Title: Eya1 – Protein phosphatase EYA1, Mus musculus

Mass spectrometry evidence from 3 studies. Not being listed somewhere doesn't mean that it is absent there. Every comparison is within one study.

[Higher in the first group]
postnatal day 5 vs day 2, in oocytes isolated from mouse ovaries: 8.8x (n=6)
postnatal day 10 vs day 5, in oocytes isolated from mouse ovaries: 2.3x (n=6)
postnatal day 15 vs day 10, in oocytes isolated from mouse ovaries: 1.9x (n=6)

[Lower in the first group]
LPS (24 h) vs untreated, in wild type cells, in immortalized adult-derived mouse microglial (IMG) cells: 1.6x (n=3)

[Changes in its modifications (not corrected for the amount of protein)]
S313 phosphorylation (P97767): 24 h of epiblast-like cell induction vs untreated, in mouse embryonic stem cells (E14TG2a) differentiated towards epiblast-like cells: 3.5x lower (n=4)
S313 phosphorylation (P97767): 72 h of epiblast-like cell induction vs untreated, in mouse embryonic stem cells (E14TG2a) differentiated towards epiblast-like cells: quantified only in 0 min (n=4)